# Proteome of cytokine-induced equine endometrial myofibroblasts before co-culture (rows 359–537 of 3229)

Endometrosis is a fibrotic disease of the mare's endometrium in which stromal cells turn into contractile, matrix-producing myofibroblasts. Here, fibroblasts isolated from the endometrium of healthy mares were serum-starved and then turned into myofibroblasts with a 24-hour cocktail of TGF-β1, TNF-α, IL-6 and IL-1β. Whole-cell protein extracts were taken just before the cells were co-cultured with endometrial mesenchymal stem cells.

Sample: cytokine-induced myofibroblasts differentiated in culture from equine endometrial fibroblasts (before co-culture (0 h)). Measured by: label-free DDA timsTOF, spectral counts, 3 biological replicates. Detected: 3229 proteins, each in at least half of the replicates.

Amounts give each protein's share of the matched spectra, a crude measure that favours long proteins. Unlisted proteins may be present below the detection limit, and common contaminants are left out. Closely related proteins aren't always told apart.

* ILK – Integrin-linked protein kinase [A0A3Q2H733] — 640 ppm
* F6T1A4 – Large ribosomal subunit protein uL11 — 640 ppm
* ERP29 – Endoplasmic reticulum resident protein 29 [A0A9L0RSF5] — 640 ppm
* LRRFIP1 – LRR binding FLII interacting protein 1 [A0A3Q2H2U9] — 640 ppm
* P3H1 – procollagen-proline 3-dioxygenase [F6UX29] — 640 ppm
* ATP6V1A – H(+)-transporting two-sector ATPase [F6YBT5] — 640 ppm
* FKBP10 – peptidylprolyl isomerase [A0A9L0T2S0] — 640 ppm
* DPP3 – Dipeptidyl peptidase 3 [F6TNY4] — 640 ppm
* EDIL3 – EGF like repeats and discoidin domains 3 [A0A3Q2HT17] — 640 ppm
* FTL – Ferritin light chain [P02791] — 630 ppm
* CDC37 – Hsp90 co-chaperone Cdc37 [A0A9L0RY14] — 630 ppm
* AP2A1 – AP-2 complex subunit alpha [F7DH20] — 630 ppm
* EHD1 – EH domain containing 1 [F6U2W9] — 630 ppm
* DDX3X – RNA helicase [A0A3Q2I5E1] — 630 ppm
* SEPTIN11 – Septin [A0A3Q2HEH6] — 630 ppm
* HADHA – enoyl-CoA hydratase [A0A9L0R7T0] — 630 ppm
* VDAC2 – Voltage-dependent anion-selective channel protein 2 [A0A9L0T094] — 630 ppm
* OAT – Ornithine aminotransferase [A0A3Q2LQ87] — 620 ppm
* TUBB3 – Tubulin beta chain [F6QD28] — 620 ppm
* ARG2 – Arginase [A0A9L0TLN6] — 620 ppm
* CDC42 – Cell division control protein 42 homolog [A0A9L0SD60] — 620 ppm
* ENAH – ENAH actin regulator [A0A3Q2HWB8] — 620 ppm
* FHL2 – Four and a half LIM domains 2 [F6Z272] — 620 ppm
* UBQLN1 – Ubiquilin 1 [A0A5F5PYY1] — 620 ppm
* ALDH1L1 – 10-formyltetrahydrofolate dehydrogenase [H9H007] — 620 ppm
* ATP2B4 – Calcium-transporting ATPase [F7B024] — 620 ppm
* CNN2 – Calponin [A0A3Q2HEE5] — 620 ppm
* HEXA – Beta-hexosaminidase [A0A5F5PPC4] — 620 ppm
* RPL5 – Large ribosomal subunit protein uL18 [A0A5K1VP18] — 620 ppm
* RAB7A – Ras-related protein Rab-7a [A0A3Q2H195] — 610 ppm
* VAPA – Vesicle-associated membrane protein-associated protein A [A0A3Q2H1L9] — 610 ppm
* EEA1 – Early endosome antigen 1 [A0A9L0SNI2] — 610 ppm
* FKBP3 – peptidylprolyl isomerase [A0A5F5PI89] — 610 ppm
* ALDH1A2 – Retinal dehydrogenase 2 [F7CVL4] — 610 ppm
* PACSIN2 – Protein kinase C and casein kinase substrate in neurons 2 [A0A9L0T362] — 610 ppm
* ITGB5 – Integrin beta [A0A3Q2GWX4] — 610 ppm
* RBP2 – Retinol binding protein 2 [F7BYU6] — 610 ppm
* RPLP0 – Large ribosomal subunit protein uL10 [A0A5F5Q1J8] — 600 ppm
* ARCN1 – Coatomer subunit delta [A0A3Q2IE84] — 600 ppm
* PLBD2 – Phospholipase B-like [A0A9L0S640] — 600 ppm
* FAP – Fibroblast activation protein alpha [A0A3Q2HB68] — 600 ppm
* NUP210L – Nucleoporin 210 like [A0A5F5PGV6] — 600 ppm
* ENO2 – phosphopyruvate hydratase [A0A3Q2IB37] — 600 ppm
* APP – Amyloid-beta A4 protein [A0A3Q2HIF9] — 600 ppm
* PDXK – Pyridoxal kinase [A0A9L0T5A6] — 600 ppm
* ESYT1 – Extended synaptotagmin 1 [F7ARJ2] — 600 ppm
* IPO7 – Importin 7 [A0A9L0S147] — 600 ppm
* SH3BGRL – SH3 domain-binding glutamic acid-rich-like protein 1 [F6RMM1] — 600 ppm
* LMNB1 – Lamin B1 [F6UCU8] — 600 ppm
* PSMA5 – Proteasome subunit alpha type-5 [A0A9L0RWQ0] — 590 ppm
* SF3B2 – Splicing factor 3b subunit 2 [A0A9L0RE13] — 590 ppm
* MYO1E – Myosin IE [A0A5F5PTN4] — 590 ppm
* DDX5 – Probable ATP-dependent RNA helicase DDX5 [A0A5F5Q254] — 590 ppm
* PCBP1 – Poly(rC) binding protein 1 [A0A9L0SKS1] — 590 ppm
* LRPAP1 – LDL receptor related protein associated protein 1 [F7C9H8] — 590 ppm
* AP2B1 – AP complex subunit beta [A0A3Q2LQ45] — 590 ppm
* S100A11 – Protein S100 [F7BND9] — 590 ppm
* GRN – Granulin [F7AB03] — 590 ppm
* EIF4G2 – Eukaryotic translation initiation factor 4 gamma 2 [A0A3Q2GWH5] — 590 ppm
* EIF3D – Eukaryotic translation initiation factor 3 subunit D [F6VVG6] — 590 ppm
* PCK2 – phosphoenolpyruvate carboxykinase (GTP) [A0A3Q2GWV9] — 590 ppm
* PALM2AKAP2 – PALM2 and AKAP2 fusion [A0A5F5PXH7] — 580 ppm
* FKBP9 – peptidylprolyl isomerase [A0A5F5PGB0] — 580 ppm
* PUF60 – Poly(U)-binding-splicing factor PUF60 [A0A3Q2H8R9] — 580 ppm
* SFPQ – Splicing factor proline and glutamine rich [A0A3Q2H6E4] — 580 ppm
* KARS1 – Lysine--tRNA ligase [F6ZYC2] — 580 ppm
* LRRC59 – Leucine rich repeat containing 59 [A0A9L0SMJ1] — 580 ppm
* ESYT2 – Extended synaptotagmin 2 [A0A3Q2H5M8] — 580 ppm
* UAP1L1 – UDP-N-acetylglucosamine pyrophosphorylase 1 like 1 [A0A3Q2GW03] — 580 ppm
* A2M – Alpha-2-macroglobulin [A0A5F5PU06] — 580 ppm
* ALOX12 – Arachidonate 12-lipoxygenase, 12S type [F6X3M3] — 580 ppm
* PTGR1 – Prostaglandin reductase 1 [A0A9L0S2F1] — 580 ppm
* PSAP – Prosaposin [A0A9L0S0R5] — 580 ppm
* PDLIM4 – PDZ and LIM domain protein 4 [A0A9L0RWT2] — 580 ppm
* SERBP1 – SERPINE1 mRNA binding protein 1 [A0A9L0RNI5] — 580 ppm
* ARPC5 – Actin-related protein 2/3 complex subunit 5 [A0A5F5PPW1] — 570 ppm
* APEX1 – DNA-(apurinic or apyrimidinic site) endonuclease [A0A9L0RWG4] — 570 ppm
* SF3B3 – Splicing factor 3B subunit 3 [A0A5F5PP58] — 570 ppm
* ANXA7 – Annexin [A0A3Q2HL41] — 570 ppm
* DARS1 – Aspartate--tRNA ligase, cytoplasmic [A0A9L0TCT1] — 570 ppm
* PLXNB2 – Plexin B2 [A0A3Q2HFV7] — 570 ppm
* YWHAG – 14-3-3 protein gamma [F6ZFH9] — 570 ppm
* ILF3 – Interleukin enhancer binding factor 3 [A0A5F5PR42] — 570 ppm
* SHMT2 – Serine hydroxymethyltransferase [A0A9L0S7X4] — 560 ppm
* ATP2A2 – Calcium-transporting ATPase [Q257U4] — 560 ppm
* ACAT1 – Acetyl-CoA acetyltransferase, mitochondrial [A0A3Q2H7J7] — 560 ppm
* EIF3C – Eukaryotic translation initiation factor 3 subunit C [F6Z4N9] — 560 ppm
* LNPEP – Leucyl and cystinyl aminopeptidase [A0A3Q2ICE5] — 560 ppm
* SLC3A2 – Solute carrier family 3 member 2 [A0A3Q2HBF9] — 560 ppm
* MACROH2A1 – MacroH2A.1 histone [A0A3Q2HWE7] — 560 ppm
* HMGCS1 – Hydroxymethylglutaryl-CoA synthase [A0A9L0SXX8] — 560 ppm
* PSMD2 – 26S proteasome non-ATPase regulatory subunit 2 [A0A3Q2H5S0] — 560 ppm
* RAN – GTP-binding nuclear protein Ran [A0A3Q2HC57] — 560 ppm
* IGF2R – Insulin like growth factor 2 receptor [A0A3Q2HP57] — 550 ppm
* SNX2 – Sorting nexin 2 [A0A3Q2KVX0] — 550 ppm
* TPT1 – Translationally-controlled tumor protein [A0A5F5PVZ1] — 550 ppm
* HNRNPF – Heterogeneous nuclear ribonucleoprotein F [F6X7G5] — 550 ppm
* MACF1 – Microtubule actin crosslinking factor 1 [A0A3Q2I0L2] — 550 ppm
* GLOD4 – Glyoxalase domain containing 4 [A0A9L0RI96] — 550 ppm
* SF3A1 – Splicing factor 3a subunit 1 [A0A9L0RE97] — 550 ppm
* HNRNPH1 – Heteroous nuclear ribonucleoprotein H1 [F7C113] — 550 ppm
* GNB1 – Guanine nucleotide-binding protein G(I)/G(S)/G(T) subunit beta-1 [A0A3Q2LQH7] — 550 ppm
* PDLIM1 – PDZ and LIM domain 1 [A0A9L0S3Z5] — 550 ppm
* ALCAM – CD166 antigen [A0A3Q2GZ81] — 540 ppm
* RPL4 – Large ribosomal subunit protein uL4 [F6VX41] — 540 ppm
* PRXL2A – Peroxiredoxin-like 2A [A0A9L0R247] — 540 ppm
* DSTN – Destrin [F7CL80] — 540 ppm
* CSDE1 – Cold shock domain containing E1 [F6QY89] — 540 ppm
* NAP1L1 – Nucleosome assembly protein 1 like 1 [A0A3Q2GW07] — 540 ppm
* DYNC1LI1 – Dynein light intermediate chain [F7DBE9] — 540 ppm
* CAVIN1 – Caveolae associated protein 1 [F7CS30] — 540 ppm
* LONP1 – Lon protease homolog, mitochondrial [A0A9L0SXF8] — 540 ppm
* IDH2 – Isocitrate dehydrogenase [A0A9L0TH54] — 540 ppm
* EIF4B – Eukaryotic translation initiation factor 4B [A0A5F5PKQ6] — 540 ppm
* ACBD3 – Acyl-CoA binding domain containing 3 [F7CP01] — 530 ppm
* NCL – Nucleolin [A0A9L0RT25] — 530 ppm
* CAMK2D – Calcium/calmodulin-dependent protein kinase type II subunit delta [A0A3Q2HNC4] — 530 ppm
* TNS1 – Tensin 1 [A0A3Q2H2N4] — 530 ppm
* PDIA5 – Protein disulfide isomerase family A member 5 [A0A3Q2GXP8] — 530 ppm
* LIMA1 – LIM domain and actin binding 1 [A0A9L0SU98] — 530 ppm
* LOC100062210 – FAM21/CAPZIP domain-containing protein [A0A5F5PKL3] — 530 ppm
* EIF3E – Eukaryotic translation initiation factor 3 subunit E [A0A9L0TC24] — 530 ppm
* MAPK1 – Mitogen-activated protein kinase [F6PMR8] — 530 ppm
* MEAK7 – ADF-H domain-containing protein [F6S9X8] — 530 ppm
* MYLK – Myosin light chain kinase, smooth muscle [A0A3Q2H2B2] — 530 ppm
* PSMD11 – 26S proteasome non-ATPase regulatory subunit 11 [A0A9L0R5Q2] — 530 ppm
* DDX39B – Spliceosome RNA helicase DDX39B [A0A5F5PW07] — 530 ppm
* ATP6V1B2 – Vacuolar proton pump subunit B [F6Y4J0] — 530 ppm
* ACTR1A – Alpha-centractin [A0A3Q2HJA1] — 520 ppm
* DNM2 – dynamin GTPase [A0A9L0RBF3] — 520 ppm
* RPS12 – 40S ribosomal protein S12 [A0A3Q2I8Q1] — 520 ppm
* RPS4X – 40S ribosomal protein S4 [F7DFM3] — 520 ppm
* STRAP – Serine-threonine kinase receptor-associated protein [F6T5Q6] — 520 ppm
* AIMP1 – Aminoacyl tRNA synthetase complex interacting multifunctional protein 1 [A0A3Q2L4S5] — 520 ppm
* ALDH7A1 – aldehyde dehydrogenase (NAD(+)) [A0A9L0R3Y5] — 520 ppm
* CLIP2 – CAP-Gly domain containing linker protein 2 [A0A3Q2LFP8] — 520 ppm
* SRSF3 – Serine and arginine rich splicing factor 3 [A0A9L0T1R6] — 520 ppm
* RPS21 – 40S ribosomal protein S21 [A0A9L0SPL6] — 520 ppm
* ACTN1 – Alpha-actinin-1 [A0A3Q2HG20] — 520 ppm
* CTNNB1 – Catenin beta-1 [A0A9L0SNT2] — 520 ppm
* ESD – S-formylglutathione hydrolase [A0A9L0T766] — 520 ppm
* PSMA2 – Proteasome subunit alpha type [F6TCI4] — 520 ppm
* PLIN3 – Perilipin [A0A9L0RV37] — 520 ppm
* PPP2CA – Serine/threonine-protein phosphatase [A0A9L0STS1] — 520 ppm
* STMN1 – Stathmin [A0A9L0RA24] — 510 ppm
* CCT6A – T-complex protein 1 subunit zeta [A0A5F5Q136] — 510 ppm
* CRK – Adapter molecule crk [F7BME5] — 510 ppm
* GALNS – N-acetylgalactosamine-6-sulfatase [A0A3Q2HVJ7] — 510 ppm
* ADSS2 – Adenylosuccinate synthetase isozyme 2 [A0A3Q2KNI6] — 510 ppm
* SERPINB8 – Serpin family B member 8 [A0A3Q2LD63] — 510 ppm
* RPL7 – Large ribosomal subunit protein uL30 [A0A3Q2IA43] — 510 ppm
* MGST3 – Microsomal glutathione S-transferase 3 [A0A9L0SDQ2] — 510 ppm
* RANBP1 – RAN binding protein 1 [H9H002] — 510 ppm
* RPS17 – Small ribosomal subunit protein eS17 [A0A9L0TKZ7] — 510 ppm
* PSMA1 – Proteasome subunit alpha type [F6WZW6] — 510 ppm
* PSMC4 – 26S proteasome regulatory subunit 6B [A0A9L0RVB9] — 510 ppm
* PSMA7 – Proteasome subunit alpha type [A0A3Q2L7X0] — 510 ppm
* UROD – Uroporphyrinogen decarboxylase [A0A9L0RYH1] — 510 ppm
* THY1 – Thy-1 membrane glycoprotein [A0A9L0TJ45] — 500 ppm
* SF3B1 – Splicing factor 3b subunit 1 [F6WZ50] — 500 ppm
* USP5 – Ubiquitin carboxyl-terminal hydrolase [A0A9L0TP77] — 500 ppm
* UBA6 – Ubiquitin like modifier activating enzyme 6 [A0A5F5PRV3] — 500 ppm
* ARF4 – ADP-ribosylation factor [A0A9L0R2I2] — 500 ppm
* PCYOX1 – Prenylcysteine oxidase 1 [F6TMF6] — 500 ppm
* LRPPRC – Leucine rich pentatricopeptide repeat containing [A0A9L0RZI4] — 500 ppm
* SAFB – Scaffold attachment factor B [F6ZF77] — 500 ppm
* PLAU – Urokinase-type plasminogen activator [A0A9L0TAU7] — 500 ppm
* CDV3 – CDV3 homolog [A0A3Q2H2J8] — 500 ppm
* NAP1L4 – Nucleosome assembly protein 1 like 4 [A0A9L0SM15] — 490 ppm
* ACADVL – Very long-chain specific acyl-CoA dehydrogenase, mitochondrial [A0A3Q2H2J1] — 490 ppm
* CSE1L – Exportin-2 [A0A5F5PFA0] — 490 ppm
* FKBP11 – ADP-ribosylation factor 3 [A0A3Q2IJI8] — 490 ppm
* PRDX2 – Peroxiredoxin-2 [F7BFT1] — 490 ppm
* PLOD1 – Procollagen-lysine,2-oxoglutarate 5-dioxygenase 1 [A0A9L0T8Q4] — 490 ppm
* ASNS – Asparagine synthetase [glutamine-hydrolyzing] [A0A3Q2GZL7] — 490 ppm
* EIF2S3B – protein-synthesizing GTPase [F6QF52] — 480 ppm
* RPS7 – 40S ribosomal protein S7 [F7DBJ7] — 480 ppm
* CS – Citrate synthase [F6XMS1] — 480 ppm
* ATP5PO – ATP synthase subunit O, mitochondrial [A0A9L0SXV8] — 480 ppm